== Sus scrofa Capping actin protein, gelsolin like (CAPG) ==

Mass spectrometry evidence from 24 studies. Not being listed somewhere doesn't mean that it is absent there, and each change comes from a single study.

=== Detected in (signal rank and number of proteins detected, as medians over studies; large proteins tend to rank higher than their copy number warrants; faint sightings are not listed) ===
  peripheral blood mononuclear cells; rank 63 of 2800 (1 study)
  pancreatic ductal organoids; rank 280 of 8300 (1 study)
  airway leukocytes; rank 280 of 2400 (1 study)
  proximal colon; rank 390 of 3500 (1 study)
  IPEC-J2 cells; rank 310 of 2000 (1 study)
  artery; rank 340 of 2100 (1 study)
  IPEC-J2 cells (Sus scrofa with Salmonella enterica); rank 350 of 2100 (1 study)
  distal colon; rank 440 of 3200 (1 study)
  lung lower lobe; rank 460 of 3200 (1 study)
  bladder urothelium; rank 200 of 490 (1 study)
  endometrium; rank 650 of 5100 (1 study)
  lung upper lobe; rank 520 of 2900 (1 study)
  anterior pituitary cells; rank 850 of 6400 (1 study)
  lung; rank 710 of 4200 (2 studies, 540 to 890)
  lung; rank 780 of 4600 (1 study)
  breast; rank 540 of 2200 (1 study)
  cecum; rank 890 of 3500 (1 study)
  longissimus dorsi muscle; rank 1400 of 5100 (1 study)
  right atrium; rank 1500 of 5200 (1 study)
  duodenum; rank 1200 of 3500 (1 study)
  ileum; rank 1200 of 3300 (1 study)
  sperm; rank 790 of 1300 (1 study)
  left atrium; rank 1600 of 5200 (1 study)
  right ventricle; rank 1700 of 5000 (1 study)
  jejunum; rank 1500 of 3500 (1 study)
  granulosa cells; rank 1500 of 3700 (2 studies, 1400 to 1700)
  left ventricle; rank 1900 of 5000 (1 study)
  kidney; rank 1600 of 3300 (1 study)
  pancreas; rank 2300 of 6500 (2 studies, 1800 to 2800)
  skeletal muscle; rank 1900 of 3000 (1 study)
  stomach pylorus; rank 2100 of 3000 (1 study)
  liver; rank 3300 of 5600 (1 study)

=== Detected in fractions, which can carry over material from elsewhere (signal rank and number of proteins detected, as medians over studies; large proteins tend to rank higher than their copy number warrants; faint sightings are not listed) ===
  seminal plasma, extracellular vesicles; rank 340 of 1800 (1 study)
  artery, decellularized extracellular matrix; rank 420 of 2400 (1 study)

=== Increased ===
  abdominal sepsis with early APRV vs sham laparotomy — blood plasma of female Yorkshire pigs depleted of abundant proteins, 36 h into the experiment — 2.8x (n=4)
  Duchenne muscular dystrophy model (DMD exon 52 deletion) vs wild type — skeletal muscle (tibialis cranialis) of 3.5-month-old pigs — 7.6x (n=3)

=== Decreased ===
  6 months vs 0 months old, large-body Lijiang pigs — longissimus dorsi muscle of large-body Lijiang pigs — 1.9x (n=3)
  6 months vs 0 months old, small-body Lijiang pigs — longissimus dorsi muscle of small-body Lijiang pigs — 1.5x (n=3)